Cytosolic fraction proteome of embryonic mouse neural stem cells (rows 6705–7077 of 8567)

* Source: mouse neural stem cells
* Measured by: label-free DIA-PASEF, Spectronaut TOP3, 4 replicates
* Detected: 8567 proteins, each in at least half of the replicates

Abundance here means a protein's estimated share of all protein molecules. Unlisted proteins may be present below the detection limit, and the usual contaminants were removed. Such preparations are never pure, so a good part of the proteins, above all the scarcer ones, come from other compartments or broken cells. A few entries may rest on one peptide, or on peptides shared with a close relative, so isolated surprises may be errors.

6705. Ext1; 7.4 ppm
6706. Fcho1; 7.4 ppm
6707. Hscb; 7.4 ppm
6708. Scd2; 7.4 ppm
6709. Ehhadh; 7.4 ppm
6710. Kif20a; 7.4 ppm
6711. Arid1b; 7.4 ppm
6712. Mmaa; 7.4 ppm
6713. Gatm; 7.4 ppm
6714. Gas8; 7.3 ppm
6715. Yju2b; 7.3 ppm
6716. Mtmr14; 7.3 ppm
6717. Mrm3; 7.3 ppm
6718. R3hdm4; 7.3 ppm
6719. Hsd17b7; 7.3 ppm
6720. Armcx1; 7.3 ppm
6721. Spag17; 7.3 ppm
6722. Letmd1; 7.3 ppm
6723. Lmf1; 7.3 ppm, seen in 3 of 4
6724. Prr15; 7.3 ppm
6725. Tsc22d3; 7.3 ppm
6726. Ipp; 7.3 ppm
6727. Pla2g6; 7.3 ppm
6728. Comtd1; 7.3 ppm
6729. Ifi30; 7.3 ppm
6730. Syt7; 7.3 ppm
6731. Pla2g4a; 7.3 ppm
6732. Kat6a; 7.3 ppm
6733. Trabd; 7.3 ppm
6734. Suox; 7.3 ppm
6735. Snx11; 7.3 ppm
6736. Haus2; 7.3 ppm
6737. Sik2; 7.3 ppm
6738. Pex26; 7.3 ppm
6739. Dennd2b; 7.3 ppm, seen in 3 of 4
6740. Atp6ap2; 7.3 ppm
6741. Epha5; 7.3 ppm
6742. Syk; 7.3 ppm
6743. Akr1d1; 7.3 ppm
6744. Iba57; 7.3 ppm
6745. Micu2; 7.3 ppm
6746. Myt1l; 7.3 ppm
6747. Cd93; 7.3 ppm
6748. Scoc; 7.2 ppm
6749. Brip1; 7.2 ppm
6750. Rilpl2; 7.2 ppm
6751. Astn1; 7.2 ppm
6752. Ndst1; 7.2 ppm
6753. Nid1; 7.2 ppm
6754. Hdac5; 7.2 ppm
6755. Cryl1; 7.2 ppm
6756. Tceanc2; 7.2 ppm
6757. Pusl1; 7.2 ppm
6758. Reln; 7.2 ppm
6759. Ccdc51; 7.2 ppm
6760. Dlg2; 7.2 ppm, seen in 3 of 4
6761. Tent2; 7.2 ppm
6762. Ears2; 7.2 ppm
6763. Vamp8; 7.2 ppm, seen in 3 of 4
6764. Atp6ap1; 7.2 ppm
6765. Tab3; 7.2 ppm
6766. Tmem9b; 7.2 ppm
6767. Cep68; 7.2 ppm
6768. Retreg2; 7.2 ppm
6769. C1galt1; 7.2 ppm, seen in 3 of 4
6770. Znf235; 7.2 ppm
6771. Poc5; 7.2 ppm
6772. Ulk1; 7.2 ppm
6773. Gpaa1; 7.2 ppm
6774. Smdt1; 7.2 ppm
6775. Ap1s3; 7.2 ppm
6776. Meis1; 7.2 ppm, seen in 3 of 4
6777. Ermp1; 7.1 ppm
6778. Ap5b1; 7.1 ppm
6779. Rab34; 7.1 ppm
6780. Trak1; 7.1 ppm
6781. Znf329; 7.1 ppm
6782. Catsperd; 7.1 ppm
6783. Ctnnal1; 7.1 ppm
6784. Kif18b; 7.1 ppm
6785. Armh3; 7.1 ppm
6786. Pik3cb; 7.1 ppm
6787. Prr5l; 7.1 ppm
6788. Tmem168; 7.1 ppm
6789. Hsf2; 7.1 ppm
6790. Clcc1; 7.1 ppm
6791. Tbc1d12; 7.1 ppm
6792. Cox11; 7.1 ppm
6793. Sdf4; 7.1 ppm
6794. Lama4; 7.1 ppm
6795. Ccdc77; 7.1 ppm
6796. Mon1a; 7.1 ppm
6797. Myd88; 7.1 ppm
6798. Gatad1; 7.1 ppm
6799. Eml3; 7.1 ppm
6800. Pkd2; 7.1 ppm
6801. Ccnf; 7.1 ppm
6802. Dusp4; 7.1 ppm
6803. Znf526; 7.1 ppm
6804. Mcf2l; 7.1 ppm
6805. Tead2; 7.1 ppm
6806. Cdk17; 7.1 ppm
6807. Fhit; 7.1 ppm
6808. Hes1; 7.1 ppm, seen in 3 of 4
6809. Creld1; 7.1 ppm
6810. Slc25a46; 7.1 ppm
6811. Tasor; 7.1 ppm
6812. Gatb; 7.1 ppm
6813. Gnaz; 7.1 ppm, seen in 3 of 4
6814. Tmem50a; 7.1 ppm
6815. Mfap2; 7.1 ppm
6816. Nr2e1; 7.1 ppm
6817. Csnk1g3; 7.1 ppm
6818. Cpt1a; 7.1 ppm
6819. Kank2; 7.1 ppm
6820. Lrp8; 7 ppm
6821. Hectd2; 7 ppm
6822. Atp9a; 7 ppm
6823. Nab1; 7 ppm
6824. Tinf2; 7 ppm
6825. Lpcat3; 7 ppm
6826. Kiaa0319l; 7 ppm
6827. Sh3rf1; 7 ppm
6828. Msmo1; 7 ppm
6829. Atrn; 7 ppm
6830. Igfbp4; 7 ppm, seen in 3 of 4
6831. Ndfip1; 7 ppm
6832. Bcl7b; 7 ppm
6833. Gng7; 7 ppm
6834. Asb1; 7 ppm
6835. Gnb5; 7 ppm
6836. B9d2; 7 ppm
6837. Lipt2; 7 ppm
6838. Adpgk; 7 ppm
6839. Pi4k2b; 7 ppm, seen in 3 of 4
6840. Npas3; 7 ppm
6841. Col2a1; 7 ppm
6842. Zfp69; 7 ppm, seen in 3 of 4
6843. Macrod1; 7 ppm
6844. Ccsap; 7 ppm
6845. Wsb1; 7 ppm, seen in 3 of 4
6846. Atp9b; 7 ppm
6847. Prx; 7 ppm
6848. Zbtb43; 7 ppm
6849. Tmem120a; 7 ppm
6850. Otx1; 7 ppm
6851. Nr2c2; 7 ppm
6852. Stat5a; 7 ppm
6853. Cnnm4; 7 ppm
6854. Arap1; 6.9 ppm, seen in 3 of 4
6855. Nudt15; 6.9 ppm
6856. Prpf40b; 6.9 ppm
6857. Nsg2; 6.9 ppm
6858. Rev1; 6.9 ppm
6859. Acsl5; 6.9 ppm
6860. Coq3; 6.9 ppm
6861. Med26; 6.9 ppm
6862. Gtf3c6; 6.9 ppm
6863. Mtrr; 6.9 ppm
6864. Elmod2; 6.9 ppm
6865. Itprid2; 6.9 ppm
6866. Ctsl; 6.9 ppm
6867. Tpgs2; 6.9 ppm
6868. Akr1c13; 6.9 ppm
6869. Sez6l2; 6.9 ppm
6870. Tgif2; 6.9 ppm
6871. Bmp2k; 6.9 ppm
6872. Prmt8; 6.9 ppm
6873. Cyb5r1; 6.9 ppm, seen in 3 of 4
6874. Thnsl1; 6.9 ppm
6875. Cep83; 6.9 ppm
6876. Dmxl2; 6.9 ppm
6877. Sdf2; 6.9 ppm
6878. Tdrd7; 6.9 ppm
6879. Cntrob; 6.9 ppm
6880. Cep44; 6.9 ppm
6881. Zc3h12c; 6.9 ppm
6882. Hrob; 6.8 ppm
6883. Abcb6; 6.8 ppm
6884. Anxa11; 6.8 ppm
6885. Ss18l2; 6.8 ppm, seen in 3 of 4
6886. Cacnb1; 6.8 ppm
6887. Yipf6; 6.8 ppm
6888. Bivm; 6.8 ppm
6889. Gas2l3; 6.8 ppm
6890. Znf182; 6.8 ppm
6891. Fbf1; 6.8 ppm
6892. Tcf7l1; 6.8 ppm
6893. Tmem109; 6.8 ppm
6894. Rpusd3; 6.8 ppm
6895. Plxnb3; 6.8 ppm, seen in 2 of 4
6896. Stmp1; 6.8 ppm
6897. Tor1b; 6.8 ppm
6898. Lpl; 6.8 ppm
6899. Ticrr; 6.8 ppm
6900. Nme6; 6.8 ppm, seen in 3 of 4
6901. Flrt2; 6.8 ppm
6902. Chd5; 6.8 ppm
6903. Usp18; 6.8 ppm, seen in 2 of 4
6904. Sumf1; 6.8 ppm
6905. Rrp8; 6.8 ppm
6906. Fancl; 6.7 ppm
6907. Bmpr2; 6.7 ppm
6908. Dnase2; 6.7 ppm
6909. Atp2c1; 6.7 ppm
6910. Peli2; 6.7 ppm
6911. Ndufaf4; 6.7 ppm
6912. Tmem63b; 6.7 ppm
6913. Smtn; 6.7 ppm
6914. Uvssa; 6.7 ppm
6915. Tube1; 6.7 ppm
6916. Antkmt; 6.7 ppm
6917. Hdac7; 6.7 ppm
6918. Fzd7; 6.7 ppm
6919. E2f6; 6.7 ppm
6920. Ube3b; 6.7 ppm
6921. Rbm41; 6.7 ppm
6922. Kat5; 6.7 ppm
6923. Dact3; 6.7 ppm
6924. Lyrm7; 6.7 ppm
6925. Ccdc15; 6.7 ppm
6926. Iglon5; 6.7 ppm
6927. Inpp5e; 6.7 ppm
6928. Asb4; 6.7 ppm
6929. Tk2; 6.7 ppm
6930. Col15a1; 6.7 ppm
6931. Poll; 6.7 ppm
6932. Pde7a; 6.7 ppm
6933. Gucy1b1; 6.7 ppm
6934. Znf704; 6.7 ppm, seen in 3 of 4
6935. Ttc7b; 6.6 ppm
6936. Frmd8; 6.6 ppm
6937. Plekhg2; 6.6 ppm
6938. Abhd17b; 6.6 ppm
6939. Pygl; 6.6 ppm
6940. Ankrd39; 6.6 ppm
6941. Alg11; 6.6 ppm, seen in 3 of 4
6942. Pkd1l2; 6.6 ppm, seen in 3 of 4
6943. Tfe3; 6.6 ppm, seen in 2 of 4
6944. Cadm2; 6.6 ppm, seen in 3 of 4
6945. Rhobtb3; 6.6 ppm
6946. Pidd1; 6.6 ppm, seen in 3 of 4
6947. Fastkd5; 6.6 ppm
6948. Cldn12; 6.6 ppm
6949. Capn10; 6.6 ppm
6950. Nsun4; 6.6 ppm
6951. Mia2; 6.6 ppm
6952. Senp1; 6.6 ppm
6953. Cacnb3; 6.6 ppm
6954. Aplp1; 6.6 ppm, seen in 3 of 4
6955. Mgrn1; 6.6 ppm
6956. Magi3; 6.6 ppm
6957. Bcs1l; 6.6 ppm
6958. Socs2; 6.6 ppm
6959. Itm2c; 6.6 ppm
6960. Caskin2; 6.6 ppm
6961. Exd2; 6.6 ppm
6962. Tmem126b; 6.6 ppm
6963. Pon2; 6.5 ppm
6964. Abhd4; 6.5 ppm
6965. Myadm; 6.5 ppm
6966. Orc5; 6.5 ppm
6967. Kiaa2013; 6.5 ppm
6968. Thra; 6.5 ppm
6969. Sigmar1; 6.5 ppm, seen in 2 of 4
6970. Sav1; 6.5 ppm
6971. Acot8; 6.5 ppm
6972. Cd276; 6.5 ppm
6973. Smarcd3; 6.5 ppm
6974. Tmem115; 6.5 ppm
6975. Podxl2; 6.5 ppm
6976. Pakap; 6.5 ppm
6977. Zmynd11; 6.5 ppm
6978. Cmtm7; 6.5 ppm
6979. Rtkn2; 6.5 ppm
6980. Lig4; 6.5 ppm
6981. Airim; 6.5 ppm
6982. Man2a2; 6.5 ppm
6983. Arfgef3; 6.5 ppm
6984. Tor1a; 6.5 ppm
6985. Adam17; 6.5 ppm
6986. Romo1; 6.5 ppm
6987. Man1a2; 6.5 ppm
6988. Arf1; 6.5 ppm
6989. Polg2; 6.5 ppm, seen in 3 of 4
6990. Ncam2; 6.5 ppm
6991. Znf436; 6.5 ppm
6992. Tbc1d32; 6.5 ppm
6993. Cables2; 6.5 ppm
6994. Fastkd2; 6.5 ppm
6995. Ano10; 6.5 ppm
6996. Lamc3; 6.5 ppm, seen in 3 of 4
6997. Vwa8; 6.5 ppm
6998. Rgcc; 6.5 ppm
6999. Abraxas1; 6.5 ppm
7000. Rfx4; 6.5 ppm, seen in 2 of 4
7001. Ca8; 6.5 ppm
7002. Zbtb41; 6.5 ppm, seen in 3 of 4
7003. Tgm2; 6.5 ppm
7004. Maml1; 6.5 ppm
7005. Zmym5; 6.4 ppm, seen in 3 of 4
7006. Katnip; 6.4 ppm, seen in 3 of 4
7007. Zdhhc3; 6.4 ppm, seen in 3 of 4
7008. Kctd9; 6.4 ppm
7009. Mettl18; 6.4 ppm
7010. Ndrg4; 6.4 ppm
7011. Grtp1; 6.4 ppm
7012. Gba2; 6.4 ppm
7013. Mef2d; 6.4 ppm
7014. Znf652; 6.4 ppm
7015. Klhl12; 6.4 ppm
7016. Tenm3; 6.4 ppm
7017. Col1a1; 6.4 ppm
7018. Edrf1; 6.4 ppm
7019. Tank; 6.4 ppm
7020. Tmem237; 6.4 ppm
7021. Zmynd19; 6.4 ppm
7022. Cntln; 6.4 ppm
7023. Zfta; 6.4 ppm
7024. Caskin1; 6.4 ppm
7025. Ncoa3; 6.4 ppm
7026. S1pr1; 6.4 ppm
7027. Resf1; 6.4 ppm
7028. Gpatch4; 6.4 ppm
7029. Slc25a22; 6.4 ppm
7030. Notch3; 6.4 ppm
7031. Bclaf3; 6.4 ppm
7032. Pou3f3; 6.4 ppm, seen in 3 of 4
7033. Fmo1; 6.4 ppm, seen in 3 of 4
7034. Ccny; 6.4 ppm
7035. Q8R3Y5 (Uncharacterized protein C19orf47 homolog); 6.4 ppm
7036. Kat2a; 6.4 ppm
7037. Aup1; 6.4 ppm, seen in 3 of 4
7038. Napepld; 6.4 ppm
7039. Mkrn3; 6.4 ppm
7040. Sdsl; 6.4 ppm
7041. Tmem178a; 6.3 ppm, seen in 3 of 4
7042. Q8K207 (Uncharacterized protein C1orf21 homolog); 6.3 ppm, seen in 3 of 4
7043. Lyst; 6.3 ppm
7044. Kmt5a; 6.3 ppm
7045. Nos3; 6.3 ppm, seen in 3 of 4
7046. Fbxo28; 6.3 ppm
7047. Mfsd10; 6.3 ppm
7048. Rassf7; 6.3 ppm
7049. Slc25a16; 6.3 ppm, seen in 3 of 4
7050. Ice1; 6.3 ppm
7051. Polr2i; 6.3 ppm
7052. Hecw1; 6.3 ppm
7053. Camkk1; 6.3 ppm
7054. Dcbld2; 6.3 ppm
7055. Msantd4; 6.3 ppm
7056. Six5; 6.3 ppm
7057. Amot; 6.3 ppm
7058. Tmem59; 6.3 ppm
7059. Acad11; 6.3 ppm
7060. Fbxw2; 6.3 ppm
7061. Crip1; 6.3 ppm
7062. Eif4ebp1; 6.3 ppm
7063. Tmlhe; 6.3 ppm
7064. Vav1; 6.3 ppm, seen in 3 of 4
7065. Brd8; 6.3 ppm
7066. Znrf2; 6.3 ppm
7067. Mrnip; 6.3 ppm
7068. Endov; 6.3 ppm
7069. Aplp2; 6.3 ppm
7070. Taf3; 6.3 ppm
7071. Fbxo4; 6.2 ppm
7072. Spats2l; 6.2 ppm
7073. Znf287; 6.2 ppm
7074. Cobll1; 6.2 ppm
7075. Usp20; 6.2 ppm, seen in 3 of 4
7076. Stk17b; 6.2 ppm
7077. Rnf11; 6.2 ppm